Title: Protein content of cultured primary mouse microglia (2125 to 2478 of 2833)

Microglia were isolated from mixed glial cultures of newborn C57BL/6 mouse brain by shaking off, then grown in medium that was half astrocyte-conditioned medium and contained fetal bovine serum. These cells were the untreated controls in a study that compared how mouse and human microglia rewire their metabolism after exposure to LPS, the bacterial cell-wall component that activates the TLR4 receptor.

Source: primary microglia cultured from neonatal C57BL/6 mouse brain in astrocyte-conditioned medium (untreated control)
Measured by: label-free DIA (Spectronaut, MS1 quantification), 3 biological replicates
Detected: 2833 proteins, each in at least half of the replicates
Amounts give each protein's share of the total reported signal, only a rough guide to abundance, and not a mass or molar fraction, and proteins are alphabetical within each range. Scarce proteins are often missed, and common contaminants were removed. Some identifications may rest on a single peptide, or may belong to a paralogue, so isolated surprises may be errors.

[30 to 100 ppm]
gene	accession	description
Aaas	P58742	Aladin
Abcb6	Q9DC29	ATP-binding cassette sub-family B member 6
Abhd10	Q6PE15	Palmitoyl-protein thioesterase ABHD10, mitochondrial
Acot11	Q8VHQ9	Acyl-coenzyme A thioesterase 11
Acox1	Q9R0H0	Peroxisomal acyl-coenzyme A oxidase 1
Acsf3	Q3URE1	Malonate--CoA ligase ACSF3, mitochondrial
Adam8	Q05910	Disintegrin and metalloproteinase domain-containing protein 8
Adck1	Q9D0L4	AarF domain-containing protein kinase 1
Adss1	P28650	Adenylosuccinate synthetase isozyme 1
Aimp1	P31230	Aminoacyl tRNA synthase complex-interacting multifunctional protein 1
Aip	O08915	AH receptor-interacting protein
Aldh16a1	Q571I9	Aldehyde dehydrogenase family 16 member A1
Amacr	O09174	Alpha-methylacyl-CoA racemase
Ankle2	Q6P1H6	Ankyrin repeat and LEM domain-containing protein 2
Antxr2	Q6DFX2	Anthrax toxin receptor 2
Apobec1	P51908	C->U-editing enzyme APOBEC-1
Appl1	Q8K3H0	DCC-interacting protein 13-alpha
Arhgap18	Q8K0Q5	Rho GTPase-activating protein 18
Arhgap30	Q640N3	Rho GTPase-activating protein 30
Atp9b	P98195	Probable phospholipid-transporting ATPase IIB
Auh	Q9JLZ3	Methylglutaconyl-CoA hydratase, mitochondrial
B4galt7	Q8R087	Beta-1,4-galactosyltransferase 7
Bag6	Q9Z1R2	Large proline-rich protein BAG6
Bcl2a1	Q07440	Bcl-2-related protein A1
Bcl2l1	Q64373	Bcl-2-like protein 1
Bcl2l13	P59017	Bcl-2-like protein 13
Bclaf1	Q8K019	Bcl-2-associated transcription factor 1
Bin2	D3Z6Q9	Bridging integrator 2
Bles03	Q8VD62	UPF0696 protein C11orf68 homolog
Bloc1s1	O55102	Biogenesis of lysosome-related organelles complex 1 subunit 1
Bnip2	O54940	BCL2/adenovirus E1B 19 kDa protein-interacting protein 2
Cad	B2RQC6	Multifunctional protein CAD
Camk2a	P11798	Calcium/calmodulin-dependent protein kinase type II subunit alpha
Ccar2	Q8VDP4	Cell cycle and apoptosis regulator protein 2
Cd300ld3	Q6SJQ5	CMRF35-like molecule 3
Cds2	Q99L43	Phosphatidate cytidylyltransferase 2
Chchd6	Q91VN4	MICOS complex subunit Mic25
Ciao1	Q99KN2	Probable cytosolic iron-sulfur protein assembly protein CIAO1
Clip2	Q9Z0H8	CAP-Gly domain-containing linker protein 2
Cln3	Q61124	Battenin
Col8a1	Q00780	Collagen alpha-1(VIII) chain
Commd5	Q8R395	COMM domain-containing protein 5
Coq8b	Q566J8	Atypical kinase COQ8B, mitochondrial
Cpe	Q00493	Carboxypeptidase E
Crlf3	Q9Z2L7	Cytokine receptor-like factor 3
Cryzl2	Q3UNZ8	Quinone oxidoreductase-like protein 2
Cstf3	Q99LI7	Cleavage stimulation factor subunit 3
Ctdsp1	P58466	Carboxy-terminal domain RNA polymerase II polypeptide A small phosphatase 1
Ctnnd1	P30999	Catenin delta-1
Cux1	P70403	Protein CASP
Cyp51a1	Q8K0C4	Lanosterol 14-alpha demethylase
Dap3	Q9ER88	Small ribosomal subunit protein mS29
Dars2	Q8BIP0	Aspartate--tRNA ligase, mitochondrial
Dctn4	Q8CBY8	Dynactin subunit 4
Ddx21	Q9JIK5	Nucleolar RNA helicase 2
Ddx42	Q810A7	ATP-dependent RNA helicase DDX42
Dhrs3	O88876	Short-chain dehydrogenase/reductase 3
Dnajb6/Dnajb2	O54946	DnaJ homolog subfamily B member 6
Dock10	Q8BZN6	Dedicator of cytokinesis protein 10
Dock7	Q8R1A4	Dedicator of cytokinesis protein 7
Dsp	E9Q557	Desmoplakin
Dtx3l	Q3UIR3	E3 ubiquitin-protein ligase DTX3L
Dtymk	P97930	Thymidylate kinase
Eif2ak2	Q03963	Interferon-induced, double-stranded RNA-activated protein kinase
Eif3m	Q99JX4	Eukaryotic translation initiation factor 3 subunit M
Eif4h	Q9WUK2	Eukaryotic translation initiation factor 4H
Elovl1	Q9JLJ5	Very long chain fatty acid elongase 1
Eml4	Q3UMY5	Echinoderm microtubule-associated protein-like 4
Endod1	Q8C522	Endonuclease domain-containing 1 protein
Enoph1	Q8BGB7	Enolase-phosphatase E1
Eogt	Q8BYW9	EGF domain-specific O-linked N-acetylglucosamine transferase
Epb41	P48193	Protein 4.1
Ergic2	Q9CR89	Endoplasmic reticulum-Golgi intermediate compartment protein 2
Erlec1	Q8VEH8	Endoplasmic reticulum lectin 1
Exoc8	Q6PGF7	Exocyst complex component 8
Exog	Q8C163	Nuclease EXOG, mitochondrial
Fads2	Q9Z0R9	Acyl-CoA 6-desaturase
Fam20c	Q5MJS3	Extracellular serine/threonine protein kinase FAM20C
Fam3a	Q9D8T0	Protein FAM3A
Fbxo6	Q9QZN4	F-box only protein 6
Fen1	P39749	Flap endonuclease 1
Fermt2	Q8CIB5	Fermitin family homolog 2
Fkbp5	Q64378	Peptidyl-prolyl cis-trans isomerase FKBP5
Fndc3b	Q6NWW9	Fibronectin type III domain-containing protein 3B
Gale	Q8R059	UDP-glucose 4-epimerase
Galnt1	O08912	Polypeptide N-acetylgalactosaminyltransferase 1
Gapvd1	Q6PAR5	GTPase-activating protein and VPS9 domain-containing protein 1
Gbe1	Q9D6Y9	1,4-alpha-glucan-branching enzyme
Gbp5	Q8CFB4	Guanylate-binding protein 5
Gcn1	E9PVA8	Stalled ribosome sensor GCN1
Gdap2	Q9DBL2	Ganglioside-induced differentiation-associated protein 2
Gfpt1	P47856	Glutamine--fructose-6-phosphate aminotransferase [isomerizing] 1
Gfus	P23591	GDP-L-fucose synthase
Ghitm	Q91VC9	Growth hormone-inducible transmembrane protein
Gipc1	Q9Z0G0	PDZ domain-containing protein GIPC1
Gmfg	Q9ERL7	Glia maturation factor gamma
Gmip	Q6PGG2	GEM-interacting protein
Gng12	Q9DAS9	Guanine nucleotide-binding protein G(I)/G(S)/G(O) subunit gamma-12
Golim4	Q8BXA1	Golgi integral membrane protein 4
Gpr157	Q8C206	G-protein coupled receptor 157
Grk2	Q99MK8	Beta-adrenergic receptor kinase 1
Guf1	Q8C3X4	Translation factor Guf1, mitochondrial
Hars2	Q99KK9	Histidine--tRNA ligase, mitochondrial
Hnrnpll	Q921F4	Heterogeneous nuclear ribonucleoprotein L-like
Hspa13	Q8BM72	Heat shock 70 kDa protein 13
Hspbp1	Q99P31	Hsp70-binding protein 1
Idi1	P58044	Isopentenyl-diphosphate Delta-isomerase 1
Ifih1	Q8R5F7	Interferon-induced helicase C domain-containing protein 1
Igbp1	Q61249	Immunoglobulin-binding protein 1
Iigp1	Q9QZ85	Interferon-inducible GTPase 1
Ilvbl	Q8BU33	2-hydroxyacyl-CoA lyase 2
Ipo9	Q91YE6	Importin-9
Klc1	O88447	Kinesin light chain 1
Lemd2	Q6DVA0	LEM domain-containing protein 2
Lpcat1	Q3TFD2	Lysophosphatidylcholine acyltransferase 1
Lsm4	Q9QXA5	U6 snRNA-associated Sm-like protein LSm4
Luc7l2	Q7TNC4	Putative RNA-binding protein Luc7-like 2
Man1a1	P45700	Mannosyl-oligosaccharide 1,2-alpha-mannosidase IA
Man1a2	P39098	Mannosyl-oligosaccharide 1,2-alpha-mannosidase IB
Map2k4	P47809	Dual specificity mitogen-activated protein kinase kinase 4
Marcks	P26645	Myristoylated alanine-rich C-kinase substrate
Mavs	Q8VCF0	Mitochondrial antiviral-signaling protein
Mcu	Q3UMR5	Calcium uniporter protein, mitochondrial
Mecr	Q9DCS3	Enoyl-[acyl-carrier-protein] reductase, mitochondrial
Mia3	Q8BI84	Transport and Golgi organization protein 1 homolog
Mical1	Q8VDP3	[F-actin]-monooxygenase MICAL1
Mix23	Q8R3Q6	Protein MIX23
Mmut	P16332	Methylmalonyl-CoA mutase, mitochondrial
Mrpl1	Q99N96	Large ribosomal subunit protein uL1m
Mrpl15	Q9CPR5	Large ribosomal subunit protein uL15m
Mrpl18	Q9CQL5	Large ribosomal subunit protein uL18m
Mrpl3	Q99N95	Large ribosomal subunit protein uL3m
Mrpl41	Q9CQN7	Large ribosomal subunit protein mL41
Mrpl49	Q9CQ40	Large ribosomal subunit protein mL49
Mrpl58	Q8R035	Large ribosomal subunit protein mL62
Mrps10	Q80ZK0	Small ribosomal subunit protein uS10m
Mrps22	Q9CXW2	Small ribosomal subunit protein mS22
Mrps34	Q9JIK9	Small ribosomal subunit protein mS34
Mrps9	Q9D7N3	Small ribosomal subunit protein uS9m
Msra	Q9D6Y7	Mitochondrial peptide methionine sulfoxide reductase
Mta2	Q9R190	Metastasis-associated protein MTA2
Mtor	Q9JLN9	Serine/threonine-protein kinase mTOR
Mtx2	O88441	Metaxin-2
Naaa	Q9D7V9	N-acylethanolamine-hydrolyzing acid amidase
Napsa	O09043	Napsin-A
Naxe	Q8K4Z3	NAD(P)H-hydrate epimerase
Ncbp1	Q3UYV9	Nuclear cap-binding protein subunit 1
Ncf4	P97369	Neutrophil cytosol factor 4
Ndufb8	Q9D6J5	NADH dehydrogenase [ubiquinone] 1 beta subcomplex subunit 8, mitochondrial
Ndufs6	P52503	NADH dehydrogenase [ubiquinone] iron-sulfur protein 6, mitochondrial
Nipsnap1	O55125	Protein NipSnap homolog 1
Nisch	Q80TM9	Nischarin
Nlrx1	Q3TL44	NLR family member X1
Nrdc	Q8BHG1	Nardilysin
Nub1	P54729	NEDD8 ultimate buster 1
Nudt10/Nudt11/Nudt4	P0C027	Diphosphoinositol polyphosphate phosphohydrolase 3-alpha
Nudt2	P56380	Bis(5'-nucleosyl)-tetraphosphatase [asymmetrical]
Nudt5	Q9JKX6	ADP-sugar pyrophosphatase
Nup107	Q8BH74	Nuclear pore complex protein Nup107
Nup160	Q9Z0W3	Nuclear pore complex protein Nup160
Nup50	Q9JIH2	Nuclear pore complex protein Nup50
Nup88	Q8CEC0	Nuclear pore complex protein Nup88
Ogt	Q8CGY8	UDP-N-acetylglucosamine--peptide N-acetylglucosaminyltransferase 110 kDa subunit
Opa3	Q505D7	Optic atrophy 3 protein homolog
Osbpl1a	Q91XL9	Oxysterol-binding protein-related protein 1
Osgep	Q8BWU5	tRNA N6-adenosine threonylcarbamoyltransferase
Otud6b	Q8K2H2	Deubiquitinase OTUD6B
Pafah1b3	Q61205	Platelet-activating factor acetylhydrolase IB subunit alpha1
Pam16	Q9CQV1	Mitochondrial import inner membrane translocase subunit TIM16
Parp1	P11103	Poly [ADP-ribose] polymerase 1
Parp14	Q2EMV9	Protein mono-ADP-ribosyltransferase PARP14
Pcyox1l	Q8C7K6	Prenylcysteine oxidase 1-like
Pdap1	Q3UHX2	28 kDa heat- and acid-stable phosphoprotein
Pdk1	Q8BFP9	[Pyruvate dehydrogenase (acetyl-transferring)] kinase isozyme 1, mitochondrial
Pgs1	Q8BHF7	CDP-diacylglycerol--glycerol-3-phosphate 3-phosphatidyltransferase, mitochondrial
Pip4k2b	Q80XI4	Phosphatidylinositol 5-phosphate 4-kinase type-2 beta
Plxnc1	Q9QZC2	Plexin-C1
Pnkd	Q69ZP3	Probable thioesterase PNKD
Poldip2	Q91VA6	Polymerase delta-interacting protein 2
Ppm1f	Q8CGA0	Protein phosphatase 1F
Ppm1h	Q3UYC0	Protein phosphatase 1H
Ppox	P51175	Protoporphyrinogen oxidase
Ppp4c	P97470	Serine/threonine-protein phosphatase 4 catalytic subunit
Prkaca	P05132	cAMP-dependent protein kinase catalytic subunit alpha
Prpf4	Q9DAW6	U4/U6 small nuclear ribonucleoprotein Prp4
Psmd10	Q9Z2X2	26S proteasome non-ATPase regulatory subunit 10
Ptbp1	P17225	Polypyrimidine tract-binding protein 1
Ptbp3	Q8BHD7	Polypyrimidine tract-binding protein 3
Ptpn9	O35239	Tyrosine-protein phosphatase non-receptor type 9
Pum2	Q80U58	Pumilio homolog 2
Q8WUR0	Q8WUR0	Protein C19orf12 homolog
Rab23	P35288	Ras-related protein Rab-23
Rabac1	Q9Z0S9	Prenylated Rab acceptor protein 1
Rabgef1	Q9JM13	Rab5 GDP/GTP exchange factor
Rad23a	P54726	UV excision repair protein RAD23 homolog A
Raver1	Q9CW46	Ribonucleoprotein PTB-binding 1
Rbm3	O89086	RNA-binding protein 3
Rbm47	Q91WT8	RNA-binding protein 47
Rcn2	Q8BP92	Reticulocalbin-2
Ripk1	Q60855	Receptor-interacting serine/threonine-protein kinase 1
Rnasel	Q05921	2-5A-dependent ribonuclease
Rps29	P62274	Small ribosomal subunit protein uS14
Sardh	Q99LB7	Sarcosine dehydrogenase, mitochondrial
Sco2	Q8VCL2	Protein SCO2 homolog, mitochondrial
Scrn1	Q9CZC8	Secernin-1
Sec23a	Q01405	Protein transport protein Sec23A
Sec63	Q8VHE0	Translocation protein SEC63 homolog
Seh1l	Q8R2U0	Nucleoporin SEH1
Selenbp1/Selenbp2	P17563	Methanethiol oxidase
Serhl	Q9EPB5	Serine hydrolase-like protein
Serinc3	Q9QZI9	Serine incorporator 3
Slc25a51	Q5HZI9	Mitochondrial nicotinamide adenine dinucleotide transporter SLC25A51
Slc2a1	P17809	Solute carrier family 2, facilitated glucose transporter member 1
Slc30a5	Q8R4H9	Proton-coupled zinc antiporter SLC30A5
Slc30a6	Q8BJM5	Zinc transporter 6
Slc30a7	Q9JKN1	Zinc transporter 7
Slc31a2	Q9CPU9	Protein SLC31A2
Slc4a2	P13808	Anion exchange protein 2
Slc7a7	Q9Z1K8	Y+L amino acid transporter 1
Smarcc1/Smarcc2	P97496	SWI/SNF complex subunit SMARCC1
Smu1	Q3UKJ7	WD40 repeat-containing protein SMU1
Snap23	O09044	Synaptosomal-associated protein 23
Snrpe	P62305	Small nuclear ribonucleoprotein E
Snx17	Q8BVL3	Sorting nexin-17
Snx18	Q91ZR2	Sorting nexin-18
Snx30	Q8CE50	Sorting nexin-30
Specc1	Q5SXY1	Cytospin-B
Spg11	Q3UHA3	Spatacsin
Srp9	P49962	Signal recognition particle 9 kDa protein
Srrm2	Q8BTI8	Serine/arginine repetitive matrix protein 2
Stam2	O88811	Signal transducing adapter molecule 2
Stk38	Q91VJ4	Serine/threonine-protein kinase 38
Strn	O55106	Striatin
Strn3	Q9ERG2	Striatin-3
Stx16	Q8BVI5	Syntaxin-16
Stx5	Q8K1E0	Syntaxin-5
Sumf2	Q8BPG6	Inactive C-alpha-formylglycine-generating enzyme 2
Supt5h	O55201	Transcription elongation factor SPT5
Surf4	Q64310	Surfeit locus protein 4
Tamm41	Q3TUH1	Phosphatidate cytidylyltransferase, mitochondrial
Tbrg4	Q91YM4	FAST kinase domain-containing protein 4
Timm17b	Q9Z0V7	Mitochondrial import inner membrane translocase subunit Tim17-B
Tjp1	P39447	Tight junction protein 1
Tmem126a	Q9D8Y1	Transmembrane protein 126A
Tmem147	Q9CQG6	BOS complex subunit TMEM147
Tmem205	Q91XE8	Transmembrane protein 205
Tmem47	Q9JJG6	Transmembrane protein 47
Tnpo2	Q99LG2	Transportin-2
Tns3	Q5SSZ5	Tensin-3
Tpcn1	Q9EQJ0	Two pore calcium channel protein 1
Tpcn2	Q8BWC0	Two pore channel protein 2
Tpd52l2	Q9CYZ2	Tumor protein D54
Trmt10c	Q3UFY8	tRNA methyltransferase 10 homolog C
Trmt112	Q9DCG9	Multifunctional methyltransferase subunit TRM112-like protein
Tsfm	Q9CZR8	Elongation factor Ts, mitochondrial
U2surp	Q6NV83	U2 snRNP-associated SURP motif-containing protein
Uba3	Q8C878	NEDD8-activating enzyme E1 catalytic subunit
Uchl3	Q9JKB1	Ubiquitin carboxyl-terminal hydrolase isozyme L3
Ufm1	P61961	Ubiquitin-fold modifier 1
Vps36	Q91XD6	Vacuolar protein-sorting-associated protein 36
Vps4a	Q8VEJ9	Vacuolar protein sorting-associated protein 4A
Vps51	Q3UVL4	Vacuolar protein sorting-associated protein 51 homolog
Wars1	P32921	Tryptophan--tRNA ligase, cytoplasmic
Wdr18	Q4VBE8	WD repeat-containing protein 18
Wdr26	Q8C6G8	WD repeat-containing protein 26
Wdr41	Q3UDP0	WD repeat-containing protein 41
Wdr45b	Q9CR39	WD repeat domain phosphoinositide-interacting protein 3
Yif1a	Q91XB7	Protein YIF1A
Zc3hav1	Q3UPF5	Zinc finger CCCH-type antiviral protein 1
Zfpl1	Q9DB43	Zinc finger protein-like 1

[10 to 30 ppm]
symbol	accession	name
Abca3	Q8R420	Phospholipid-transporting ATPase ABCA3
Abcc1	O35379	Multidrug resistance-associated protein 1
Acat2	Q8CAY6	Acetyl-CoA acetyltransferase, cytosolic
Aldh5a1	Q8BWF0	Succinate-semialdehyde dehydrogenase, mitochondrial
Arsg	Q3TYD4	Arylsulfatase G
Bckdk	O55028	Branched-chain alpha-ketoacid dehydrogenase kinase
Cd48	P18181	CD48 antigen
Cd5l	Q9QWK4	CD5 antigen-like
Cd81	P35762	CD81 antigen
Cdc16	Q8R349	Cell division cycle protein 16 homolog
Clpb	Q60649	Mitochondrial disaggregase
Cog7	Q3UM29	Conserved oligomeric Golgi complex subunit 7
Col4a1	P02463	Collagen alpha-1(IV) chain
Coq5	Q9CXI0	2-methoxy-6-polyprenyl-1,4-benzoquinol methylase, mitochondrial
Coro2a	Q8C0P5	Coronin-2A
Dcps	Q9DAR7	m7GpppX diphosphatase
Dhrsx	Q8VBZ0	Polyprenol dehydrogenase
Diaph2	O70566	Protein diaphanous homolog 2
Dnajb12	Q9QYI4	DnaJ homolog subfamily B member 12
Dnajc5	P60904	DnaJ homolog subfamily C member 5
Enpp1	P06802	Ectonucleotide pyrophosphatase/phosphodiesterase family member 1
Eppk1	Q8R0W0	Epiplakin
Ergic3	Q9CQE7	Endoplasmic reticulum-Golgi intermediate compartment protein 3
Exoc4	O35382	Exocyst complex component 4
Extl2	Q9ES89	Exostosin-like 2
Fam234a	Q8C0Z1	Protein FAM234A
Gmpr2	Q99L27	GMP reductase 2
Golga4	Q91VW5	Golgin subfamily A member 4
Gtf2f1	Q3THK3	General transcription factor IIF subunit 1
Homer3	Q99JP6	Homer protein homolog 3
Ier3ip1	Q9CR20	Immediate early response 3-interacting protein 1
Itpr2	Q9Z329	Inositol 1,4,5-trisphosphate-gated calcium channel ITPR2
Itsn2	Q9Z0R6	Intersectin-2
Kifap3	P70188	Kinesin-associated protein 3
Lrch1	P62046	Leucine-rich repeat and calponin homology domain-containing protein 1
Lrch3	Q8BVU0	DISP complex protein LRCH3
Mapk4	Q6P5G0	Mitogen-activated protein kinase 4
Mfn2	Q80U63	Mitofusin-2
Mgat1	P27808	Alpha-1,3-mannosyl-glycoprotein 2-beta-N-acetylglucosaminyltransferase
Mgat5	Q8R4G6	Alpha-1,6-mannosylglycoprotein 6-beta-N-acetylglucosaminyltransferase A
Mindy2	Q6PDI6	Ubiquitin carboxyl-terminal hydrolase MINDY-2
Mov10	P23249	Putative helicase MOV-10
Msr1	P30204	Macrophage scavenger receptor types I and II
Myef2	Q8C854	Myelin expression factor 2
Nagpa	Q8BJ48	N-acetylglucosamine-1-phosphodiester alpha-N-acetylglucosaminidase
Ncbp2	Q9CQ49	Nuclear cap-binding protein subunit 2
Nck1	Q99M51	SH2/SH3 adapter protein Nck1
Ndufa5	Q9CPP6	NADH dehydrogenase [ubiquinone] 1 alpha subcomplex subunit 5
Nme4	Q9WV84	Nucleoside diphosphate kinase, mitochondrial
Nop56	Q9D6Z1	Nucleolar protein 56
Nup85	Q8R480	Nuclear pore complex protein Nup85
Nxn	P97346	Nucleoredoxin
Peds1	Q99LQ7	Plasmanylethanolamine desaturase 1
Pelp1	Q9DBD5	Proline-, glutamic acid- and leucine-rich protein 1
Pex11b	Q9Z210	Peroxisomal membrane protein 11B
Pigk	Q9CXY9	GPI-anchor transamidase
Plin3	Q9DBG5	Perilipin-3
Plrg1	Q922V4	Pleiotropic regulator 1
Plxna1	P70206	Plexin-A1
Ppif	Q99KR7	Peptidyl-prolyl cis-trans isomerase F, mitochondrial
Ppl	Q9R269	Periplakin
Prkdc	P97313	DNA-dependent protein kinase catalytic subunit
Prxl2b	Q9DB60	Prostamide/prostaglandin F synthase
Ptpn11	P35235	Tyrosine-protein phosphatase non-receptor type 11
Pttg1ip	Q8R143	Pituitary tumor-transforming gene 1 protein-interacting protein
Rab3il1	Q8VDV3	Guanine nucleotide exchange factor for Rab-3A
Rasa4	Q6PFQ7	Ras GTPase-activating protein 4
Sdf2	Q9DCT5	Stromal cell-derived factor 2
Sec22b	O08547	Vesicle-trafficking protein SEC22b
Sgpp1	Q9JI99	Sphingosine-1-phosphate phosphatase 1
Slc1a2	P43006	Excitatory amino acid transporter 2
Slc43a2	Q8CGA3	Large neutral amino acids transporter small subunit 4
Slc66a3	Q8C6U2	Solute carrier family 66 member 3
Smarce1	O54941	SWI/SNF-related matrix-associated actin-dependent regulator of chromatin subfamily E member 1
Smpd4	Q6ZPR5	Sphingomyelin phosphodiesterase 4
Steap3	Q8CI59	Metalloreductase STEAP3
Stxbp1	O08599	Syntaxin-binding protein 1
Synj2bp	Q9D6K5	Synaptojanin-2-binding protein
Timm29	Q8BGX2	Mitochondrial import inner membrane translocase subunit Tim29
Tmem50a	Q9CXL1	Transmembrane protein 50A
Tor2a	Q8R1J9	Torsin-2A
Ubqln1	Q8R317	Ubiquilin-1
Vps50	Q8CI71	Syndetin
Vti1a	O89116	Vesicle transport through interaction with t-SNAREs homolog 1A